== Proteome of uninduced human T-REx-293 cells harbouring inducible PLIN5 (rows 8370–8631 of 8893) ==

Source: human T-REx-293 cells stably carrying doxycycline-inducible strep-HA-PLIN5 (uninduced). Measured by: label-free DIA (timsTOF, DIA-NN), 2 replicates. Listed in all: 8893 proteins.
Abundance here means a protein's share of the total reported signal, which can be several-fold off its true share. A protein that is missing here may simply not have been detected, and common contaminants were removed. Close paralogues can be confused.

8370. KDELR1, ER lumen protein-retaining receptor 1	5.2 ppm
8371. WIPF1, WAS/WASL-interacting protein family member 1	5.2 ppm
8372. PLEKHA2, Pleckstrin homology domain-containing family A member 2	5.2 ppm
8373. PBX3, Pre-B-cell leukemia transcription factor 3	5.2 ppm
8374. ARAP3, Arf-GAP with Rho-GAP domain, ANK repeat and PH domain-containing protein 3	5.2 ppm
8375. ADAMTS13, A disintegrin and metalloproteinase with thrombospondin motifs 13	5.2 ppm
8376. BBS9, Protein PTHB1	5.2 ppm
8377. SOX13, Transcription factor SOX-13	5.2 ppm
8378. GRID1, Glutamate receptor ionotropic, delta-1	5.2 ppm
8379. CDC25B, M-phase inducer phosphatase 2	5.2 ppm
8380. INPP4B, Inositol polyphosphate 4-phosphatase type II	5.2 ppm
8381. E2F5, Transcription factor E2F5	5.2 ppm
8382. GINM1, Glycoprotein integral membrane protein 1	5.2 ppm
8383. BCL2L2, Bcl-2-like protein 2	5.2 ppm
8384. TRO, Trophinin	5.1 ppm
8385. RHPN2, Rhophilin-2	5.1 ppm
8386. KLHL8, Kelch-like protein 8	5.1 ppm
8387. ABCD4, Lysosomal cobalamin transporter ABCD4	5.1 ppm
8388. REST, RE1-silencing transcription factor	5.1 ppm
8389. NOSTRIN, Nostrin	5.1 ppm
8390. NAIF1, Nuclear apoptosis-inducing factor 1	5.1 ppm
8391. CDK18, Cyclin-dependent kinase 18	5.1 ppm
8392. GPRIN3, G protein-regulated inducer of neurite outgrowth 3	5.1 ppm
8393. TMEM120B, Transmembrane protein 120B	5.1 ppm
8394. SLC29A3, Equilibrative nucleoside transporter 3	5.1 ppm
8395. CLSTN3, Calsyntenin-3	5.1 ppm
8396. TBC1D8B, TBC1 domain family member 8B	5.1 ppm
8397. DUSP9, Dual specificity protein phosphatase 9	5.1 ppm
8398. ABCA2, ATP-binding cassette sub-family A member 2	5.1 ppm
8399. HOXC10, Homeobox protein Hox-C10	5.1 ppm
8400. CKM, Creatine kinase M-type	5.1 ppm
8401. MMAA, Methylmalonic aciduria type A protein, mitochondrial	5.1 ppm
8402. FZD3, Frizzled-3	5.1 ppm
8403. LPIN1, Phosphatidate phosphatase LPIN1	5.1 ppm
8404. PROS1, Vitamin K-dependent protein S	5.1 ppm
8405. USP40, Ubiquitin carboxyl-terminal hydrolase 40	5.1 ppm
8406. STK32C, Serine/threonine-protein kinase 32C	5.1 ppm
8407. ZNF354A, Zinc finger protein 354A	5 ppm
8408. SNX33, Sorting nexin-33	5 ppm
8409. ZNF16, Zinc finger protein 16	5 ppm, found in 1 of 2
8410. PITX2, Pituitary homeobox 2	5 ppm
8411. TAF1A, TATA box-binding protein-associated factor RNA polymerase I subunit A	5 ppm
8412. HIVEP1, Zinc finger protein 40	5 ppm
8413. TPST2, Protein-tyrosine sulfotransferase 2	5 ppm
8414. PITPNM1, Membrane-associated phosphatidylinositol transfer protein 1	5 ppm
8415. ANKRD39, Ankyrin repeat domain-containing protein 39	5 ppm
8416. IQSEC2, IQ motif and SEC7 domain-containing protein 2	5 ppm
8417. MOCOS, Molybdenum cofactor sulfurase	5 ppm
8418. EYA2, Protein phosphatase EYA2	5 ppm
8419. SSH2, Protein phosphatase Slingshot homolog 2	5 ppm
8420. FADS3, Fatty acid desaturase 3	5 ppm
8421. SCOC, Short coiled-coil protein	5 ppm
8422. P3H2, Prolyl 3-hydroxylase 2	5 ppm
8423. ZFP37, Zinc finger protein 37 homolog	5 ppm
8424. SSBP2, Single-stranded DNA-binding protein 2	4.9 ppm
8425. CRY1/CRY2, Cryptochrome-1	4.9 ppm
8426. NPHP4, Nephrocystin-4	4.9 ppm
8427. C11orf96, Uncharacterized protein C11orf96	4.9 ppm
8428. ATP1B2, Sodium/potassium-transporting ATPase subunit beta-2	4.9 ppm
8429. DMRT3, Doublesex- and mab-3-related transcription factor 3	4.9 ppm
8430. NTN1, Netrin-1	4.9 ppm
8431. TPST1, Protein-tyrosine sulfotransferase 1	4.9 ppm
8432. PPL, Periplakin	4.9 ppm, found in 1 of 2
8433. VASH1, Tubulinyl-Tyr carboxypeptidase 1	4.9 ppm
8434. AGO4/AGO1, Protein argonaute-4	4.9 ppm
8435. ARHGEF40, Rho guanine nucleotide exchange factor 40	4.9 ppm
8436. TPPP3, Tubulin polymerization-promoting protein family member 3	4.9 ppm
8437. C2orf88, Small membrane A-kinase anchor protein	4.9 ppm
8438. SLC30A4, Probable proton-coupled zinc antiporter SLC30A4	4.9 ppm
8439. ODAD2, Outer dynein arm-docking complex subunit 2	4.9 ppm
8440. RTEL1, Regulator of telomere elongation helicase 1	4.9 ppm
8441. AKAP7, A-kinase anchor protein 7 isoform gamma	4.9 ppm
8442. CD99, CD99 antigen	4.8 ppm, found in 1 of 2
8443. PIK3CD, Phosphatidylinositol 4,5-bisphosphate 3-kinase catalytic subunit delta isoform	4.8 ppm, found in 1 of 2
8444. ZNF107, Zinc finger protein 107	4.8 ppm
8445. ACVR1, Activin receptor type-1	4.8 ppm
8446. COL4A6, Collagen alpha-6(IV) chain	4.8 ppm, found in 1 of 2
8447. KLHDC3, Kelch domain-containing protein 3	4.8 ppm
8448. ZNF552, Zinc finger protein 552	4.8 ppm, found in 1 of 2
8449. STK16, Serine/threonine-protein kinase 16	4.8 ppm, found in 1 of 2
8450. FIZ1, Flt3-interacting zinc finger protein 1	4.8 ppm
8451. ABHD18, Protein ABHD18	4.8 ppm
8452. MED21, Mediator of RNA polymerase II transcription subunit 21	4.8 ppm
8453. DDIT4, DNA damage-inducible transcript 4 protein	4.8 ppm
8454. CDC42EP2, Cdc42 effector protein 2	4.8 ppm
8455. CHTF8, Chromosome transmission fidelity protein 8 homolog	4.8 ppm
8456. SNRNP35, U11/U12 small nuclear ribonucleoprotein 35 kDa protein	4.7 ppm
8457. PITX1, Pituitary homeobox 1	4.7 ppm
8458. NR3C2, Mineralocorticoid receptor	4.7 ppm
8459. RNF11, RING finger protein 11	4.7 ppm
8460. TMCC1, Transmembrane and coiled-coil domains protein 1	4.7 ppm
8461. DLC1, Rho GTPase-activating protein 7	4.7 ppm
8462. GMIP, GEM-interacting protein	4.7 ppm
8463. ZMYND19, Zinc finger MYND domain-containing protein 19	4.7 ppm
8464. PRKCE, Protein kinase C epsilon type	4.7 ppm
8465. ETV6, Transcription factor ETV6	4.7 ppm
8466. TET1, Methylcytosine dioxygenase TET1	4.7 ppm
8467. ZBTB9, Zinc finger and BTB domain-containing protein 9	4.7 ppm
8468. EDEM2, ER degradation-enhancing alpha-mannosidase-like protein 2	4.7 ppm
8469. SLC39A3, Zinc transporter ZIP3	4.7 ppm
8470. ZNF45, Zinc finger protein 45	4.6 ppm
8471. STK40, Serine/threonine-protein kinase 40	4.6 ppm
8472. MELTF, Melanotransferrin	4.6 ppm
8473. RHBDF2, Inactive rhomboid protein 2	4.6 ppm
8474. ZSCAN12, Zinc finger and SCAN domain-containing protein 12	4.6 ppm
8475. SLC52A2, Solute carrier family 52, riboflavin transporter, member 2	4.6 ppm
8476. INIP, SOSS complex subunit C	4.6 ppm
8477. ZBTB5, Zinc finger and BTB domain-containing protein 5	4.6 ppm
8478. LGR5, Leucine-rich repeat-containing G-protein coupled receptor 5	4.6 ppm
8479. GREB1L, GREB1-like protein	4.6 ppm
8480. LPL, Lipoprotein lipase	4.6 ppm
8481. FOSL2, Fos-related antigen 2	4.6 ppm
8482. CARD10, Caspase recruitment domain-containing protein 10	4.6 ppm
8483. UBA7, Ubiquitin-like modifier-activating enzyme 7	4.6 ppm
8484. ZCCHC12, Zinc finger CCHC domain-containing protein 12	4.6 ppm
8485. ZNF185, Zinc finger protein 185	4.6 ppm
8486. IFI16, Gamma-interferon-inducible protein 16	4.6 ppm, found in 1 of 2
8487. MTURN, Maturin	4.6 ppm
8488. DUSP16, Dual specificity protein phosphatase 16	4.6 ppm
8489. DEPDC5, GATOR1 complex protein DEPDC5	4.6 ppm
8490. MAN1C1, Mannosyl-oligosaccharide 1,2-alpha-mannosidase IC	4.5 ppm
8491. UQCC3, Ubiquinol-cytochrome-c reductase complex assembly factor 3	4.5 ppm
8492. TRPM7, Transient receptor potential cation channel subfamily M member 7	4.5 ppm
8493. SPRING1, SREBP regulating gene protein	4.5 ppm
8494. FRAT2, GSK-3-binding protein FRAT2	4.5 ppm
8495. NEIL3, Endonuclease 8-like 3	4.5 ppm
8496. SLC25A42, Mitochondrial coenzyme A transporter SLC25A42	4.5 ppm, found in 1 of 2
8497. RASEF, Ras and EF-hand domain-containing protein	4.5 ppm
8498. PPP2R5B, Serine/threonine-protein phosphatase 2A 56 kDa regulatory subunit beta isoform	4.5 ppm
8499. CPEB3, Cytoplasmic polyadenylation element-binding protein 3	4.5 ppm
8500. SNAPC5, snRNA-activating protein complex subunit 5	4.5 ppm
8501. WDR53, WD repeat-containing protein 53	4.5 ppm
8502. DNAL1, Dynein axonemal light chain 1	4.5 ppm
8503. SCMH1, Polycomb protein SCMH1	4.5 ppm
8504. PDIK1L, Serine/threonine-protein kinase PDIK1L	4.5 ppm
8505. ZDHHC8, Palmitoyltransferase ZDHHC8	4.5 ppm
8506. COL9A1, Collagen alpha-1(IX) chain	4.5 ppm
8507. TEPSIN, AP-4 complex accessory subunit Tepsin	4.5 ppm
8508. ABCC2, ATP-binding cassette sub-family C member 2	4.5 ppm, found in 1 of 2
8509. FLRT3, Leucine-rich repeat transmembrane protein FLRT3	4.5 ppm
8510. MICU3, Calcium uptake protein 3, mitochondrial	4.4 ppm
8511. EDEM1, ER degradation-enhancing alpha-mannosidase-like protein 1	4.4 ppm
8512. TNFAIP1, BTB/POZ domain-containing adapter for CUL3-mediated RhoA degradation protein 2	4.4 ppm
8513. PDZD7, PDZ domain-containing protein 7	4.4 ppm
8514. RNF216, E3 ubiquitin-protein ligase RNF216	4.4 ppm
8515. GPATCH3, G patch domain-containing protein 3	4.4 ppm
8516. IFFO2, Intermediate filament family orphan 2	4.4 ppm
8517. VANGL2, Vang-like protein 2	4.4 ppm
8518. AP1AR, AP-1 complex-associated regulatory protein	4.4 ppm, found in 1 of 2
8519. RCHY1, RING finger and CHY zinc finger domain-containing protein 1	4.4 ppm, found in 1 of 2
8520. HOMER3, Homer protein homolog 3	4.4 ppm
8521. MAGEA1, Melanoma-associated antigen 1	4.4 ppm, found in 1 of 2
8522. STRADB, STE20-related kinase adapter protein beta	4.4 ppm
8523. E2F8, Transcription factor E2F8	4.4 ppm
8524. DYNLT2B, Dynein light chain Tctex-type protein 2B	4.4 ppm
8525. CLUAP1, Clusterin-associated protein 1	4.4 ppm
8526. COL18A1, Collagen alpha-1(XVIII) chain	4.4 ppm
8527. TSPAN10, Tetraspanin-10	4.4 ppm
8528. LRP10, Low-density lipoprotein receptor-related protein 10	4.3 ppm
8529. NAA11, N-alpha-acetyltransferase 11	4.3 ppm
8530. ENKD1, Enkurin domain-containing protein 1	4.3 ppm
8531. ESCO1, N-acetyltransferase ESCO1	4.3 ppm
8532. SYNPO, Synaptopodin	4.3 ppm, found in 1 of 2
8533. HACD1, Very-long-chain (3R)-3-hydroxyacyl-CoA dehydratase 1	4.3 ppm
8534. INO80D, INO80 complex subunit D	4.3 ppm
8535. MTCL3, Microtubule cross-linking factor 3	4.3 ppm
8536. ZC3H12A, Endoribonuclease ZC3H12A	4.3 ppm
8537. LIN52, Protein lin-52 homolog	4.2 ppm, found in 1 of 2
8538. UBXN2B, UBX domain-containing protein 2B	4.2 ppm
8539. LRRC58, Leucine-rich repeat-containing protein 58	4.2 ppm, found in 1 of 2
8540. GNG4, Guanine nucleotide-binding protein G(I)/G(S)/G(O) subunit gamma-4	4.2 ppm
8541. PCDHGB5, Protocadherin gamma-B5	4.2 ppm
8542. TMEM132A, Transmembrane protein 132A	4.2 ppm
8543. ZBTB34, Zinc finger and BTB domain-containing protein 34	4.2 ppm
8544. POC1A, POC1 centriolar protein homolog A	4.2 ppm
8545. ZFAND2B, AN1-type zinc finger protein 2B	4.2 ppm
8546. ABHD4, (Lyso)-N-acylphosphatidylethanolamine lipase	4.2 ppm
8547. E4F1, Transcription factor E4F1	4.2 ppm
8548. SPRY2, Protein sprouty homolog 2	4.2 ppm
8549. HIVEP2, Transcription factor HIVEP2	4.2 ppm
8550. NEK6, Serine/threonine-protein kinase Nek6	4.2 ppm
8551. FERRY3, Ferry endosomal RAB5 effector complex subunit 3	4.2 ppm
8552. DHDH, Trans-1,2-dihydrobenzene-1,2-diol dehydrogenase	4.2 ppm
8553. ITGB1BP1, Integrin beta-1-binding protein 1	4.2 ppm
8554. BCAR3, Breast cancer anti-estrogen resistance protein 3	4.2 ppm
8555. MIPOL1, Mirror-image polydactyly gene 1 protein	4.2 ppm
8556. DALRD3, DALR anticodon-binding domain-containing protein 3	4.2 ppm
8557. HMGXB3, HMG domain-containing protein 3	4.1 ppm
8558. TANK, TRAF family member-associated NF-kappa-B activator	4.1 ppm
8559. DTX2, Probable E3 ubiquitin-protein ligase DTX2	4.1 ppm
8560. PLEKHA6, Pleckstrin homology domain-containing family A member 6	4.1 ppm, found in 1 of 2
8561. TRAK2, Trafficking kinesin-binding protein 2	4.1 ppm
8562. RNF149, E3 ubiquitin-protein ligase RNF149	4.1 ppm
8563. TAL1, T-cell acute lymphocytic leukemia protein 1	4.1 ppm, found in 1 of 2
8564. ENTPD5, Nucleoside diphosphate phosphatase ENTPD5	4.1 ppm
8565. TRIM44, Tripartite motif-containing protein 44	4.1 ppm
8566. CREB3L2, Cyclic AMP-responsive element-binding protein 3-like protein 2	4.1 ppm
8567. SNRK, SNF-related serine/threonine-protein kinase	4.1 ppm
8568. TCEA2, Transcription elongation factor A protein 2	4.1 ppm
8569. NAB2, NGFI-A-binding protein 2	4.1 ppm
8570. PSMB9, Proteasome subunit beta type-9	4 ppm
8571. FBXW7, F-box/WD repeat-containing protein 7	4 ppm
8572. AUNIP, Aurora kinase A- and ninein-interacting protein	4 ppm
8573. SLC9B2, Sodium/hydrogen exchanger 9B2	4 ppm
8574. TBCK, TBC domain-containing protein kinase-like protein	4 ppm
8575. NR1H2, Oxysterols receptor LXR-beta	4 ppm, found in 1 of 2
8576. IPP, Actin-binding protein IPP	4 ppm
8577. SEMA3C, Semaphorin-3C	4 ppm
8578. DENND1B, DENN domain-containing protein 1B	4 ppm
8579. SLC25A35, Solute carrier family 25 member 35	4 ppm
8580. SLC11A2, Natural resistance-associated macrophage protein 2	4 ppm
8581. LRP1, Prolow-density lipoprotein receptor-related protein 1	4 ppm
8582. ZNF595, Zinc finger protein 595	3.9 ppm
8583. ETAA1, Ewing's tumor-associated antigen 1	3.9 ppm
8584. STON1, Stonin-1	3.9 ppm
8585. NAT9, Alpha/beta-tubulin-N-acetyltransferase 9	3.9 ppm
8586. PLIN5, Perilipin-5	3.9 ppm, found in 1 of 2
8587. CCDC32, Coiled-coil domain-containing protein 32	3.9 ppm
8588. CRIM1, Cysteine-rich motor neuron 1 protein	3.9 ppm, found in 1 of 2
8589. ZNF280B, Zinc finger protein 280B	3.9 ppm
8590. HPS1, BLOC-3 complex member HPS1	3.9 ppm
8591. NPHP1, Nephrocystin-1	3.9 ppm
8592. PHF1, PHD finger protein 1	3.8 ppm
8593. RARA, Retinoic acid receptor alpha	3.8 ppm
8594. SLC9A7, Sodium/hydrogen exchanger 7	3.8 ppm
8595. CT83, Kita-kyushu lung cancer antigen 1	3.8 ppm, found in 1 of 2
8596. AMOTL2, Angiomotin-like protein 2	3.8 ppm
8597. VLDLR, Very low-density lipoprotein receptor	3.8 ppm
8598. TGFBR3, Transforming growth factor beta receptor type 3	3.8 ppm
8599. PAIP2, Polyadenylate-binding protein-interacting protein 2	3.8 ppm
8600. STX11, Syntaxin-11	3.8 ppm
8601. SHARPIN, Sharpin	3.8 ppm
8602. C4orf54, Uncharacterized protein C4orf54	3.8 ppm
8603. TANGO2, Transport and Golgi organization protein 2 homolog	3.8 ppm, found in 1 of 2
8604. OGFOD2, 2-oxoglutarate and iron-dependent oxygenase domain-containing protein 2	3.8 ppm
8605. MCOLN1, Mucolipin-1	3.8 ppm
8606. GXYLT2, Glucoside xylosyltransferase 2	3.7 ppm
8607. PTPN18, Tyrosine-protein phosphatase non-receptor type 18	3.7 ppm
8608. RPP21, Ribonuclease P protein subunit p21	3.7 ppm, found in 1 of 2
8609. FASTK, Fas-activated serine/threonine kinase	3.7 ppm
8610. NOL3, Nucleolar protein 3	3.7 ppm
8611. IFIT1, Antiviral innate immune response effector IFIT1	3.7 ppm
8612. NKX2-5, Homeobox protein Nkx-2.5	3.7 ppm
8613. TIMM10B, Mitochondrial import inner membrane translocase subunit Tim10 B	3.7 ppm
8614. SLC35F5, Solute carrier family 35 member F5	3.7 ppm
8615. TMTC4, Protein O-mannosyl-transferase TMTC4	3.7 ppm
8616. PRDM6, Putative histone-lysine N-methyltransferase PRDM6	3.7 ppm
8617. TSTD2, Thiosulfate sulfurtransferase/rhodanese-like domain-containing protein 2	3.7 ppm, found in 1 of 2
8618. FBXL17, F-box/LRR-repeat protein 17	3.7 ppm
8619. LRRC8B, Volume-regulated anion channel subunit LRRC8B	3.7 ppm
8620. ISG15, Ubiquitin-like protein ISG15	3.7 ppm
8621. NOVA2, RNA-binding protein Nova-2	3.7 ppm
8622. SEL1L3, Protein sel-1 homolog 3	3.7 ppm
8623. TNIP2, TNFAIP3-interacting protein 2	3.7 ppm
8624. CDKN1B, Cyclin-dependent kinase inhibitor 1B	3.6 ppm
8625. E2F7, Transcription factor E2F7	3.6 ppm
8626. SP4, Transcription factor Sp4	3.6 ppm
8627. TLE4, Transducin-like enhancer protein 4	3.6 ppm
8628. RAB3IL1, Guanine nucleotide exchange factor for Rab-3A	3.6 ppm
8629. FAM111A, Serine protease FAM111A	3.6 ppm
8630. OGDHL, 2-oxoglutarate dehydrogenase-like, mitochondrial	3.6 ppm
8631. TMEM219, Insulin-like growth factor-binding protein 3 receptor	3.6 ppm